## Plasma lipids of traditionally living Hadza hunter-gatherers in Tanzania (LC-MS lipidomics, negative ion mode)

Blood plasma from Hadza adults in northern Tanzania, who follow a traditional hunter-gatherer diet of wild foods, was profiled by reversed-phase lipidomics. The samples come from a survey of African populations with contrasting diets that relates blood lipids and metabolites to diet, genetics and cardiometabolic health. Negative ion mode detects free fatty acids and acidic or ethanolamine phospholipids well, while choline lipids and neutral lipids respond poorly.

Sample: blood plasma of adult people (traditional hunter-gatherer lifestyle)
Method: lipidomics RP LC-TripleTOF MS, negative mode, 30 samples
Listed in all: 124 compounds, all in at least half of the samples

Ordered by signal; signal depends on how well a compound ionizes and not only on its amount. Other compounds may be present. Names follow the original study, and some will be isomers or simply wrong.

FA 18:0
FA 16:0
FA 18:1
FA 18:2
FA 20:0
PE P-38:4
PE P-38:5
PE 38:4
PE P-36:4
Arachidonic acid
PE 36:4
PE P-38:6
PE 38:5
PE 38:6
PE 36:2
PE 34:2
PE 36:3
FA 20:1
PE P-36:3
PE P-36:2
FA 22:0
FA 20:2
PE P-40:6
PE 40:6
PI 38:4
PE P-38:3
PE 34:1
PE P-34:2
PE P-40:5
LPE 20:4
PE P-40:4
FA 24:0
PE 40:5
LPE 18:2
PI 38:3
PE 36:1
FA 24:1
PC 32:0
PE 38:3
LPE 18:0
PE 36:5
PE P-34:1
LPE 18:1
LPE 16:0
PC 40:5
PE P-36:1
LPE 22:6
FA 22:1
PC 35:1
PI 36:2
PE 34:3
PE P-36:5
PE P-38:2
PC 37:4
PE P-40:3
PE 40:4
PC 33:1
PE 40:7
LPE 22:5
PE P-42:5
PE P-42:6
PE 37:4
FA 22:3
FA 24:2
Cer 18:1;O2/24:0
PC 33:2
PE P-34:0
PC 34:4
LPE 20:3
PG 36:0
PG 36:2
PE 32:1
CL 78:3
PE 35:2
PI 36:4
PC 37:2
PI 40:5
PI 36:3
FA 22:2
Cer 18:1;O2/24:1
CL 72:3
PI 34:1
PC 30:1
PE 40:8
PI 34:2
PC 31:0
CerP 34:1
PI 38:5
PE P-38:1
CL 82:15
PC 42:10
PC 37:1
PC 39:4
PE 37:5
CL 74:5
PE P-32:0
PE P-32:1
PE 35:1
PS 36:1
PE 38:7
PG 34:1
PE 37:3
PI 40:6
PE 38:1
LPE 22:4
Cer 18:1;O2/22:0
LPE 17:0
PE P-34:3
Cer 18:1;O2/16:0
FA 24:3
PE 35:4
PE P-33:1
PE 37:6
PE 33:1
PC 19:2
PA 34:2
LPE 20:5
PI 35:1
PE 33:2
PE 35:0
PS 38:4
PI 32:1
PE 30:0
PA 32:1

Free stearic, palmitic, oleic and linoleic acids dominate, followed by many phosphatidylethanolamines. Ethanolamine plasmalogens are well represented, and arachidonate-rich species such as PE P-38:4 and the diacyl PE 38:4 are prominent. These ranks reflect how well each class ionizes in this mode, so the scarcity of phosphatidylcholines does not mean they are scarce in plasma.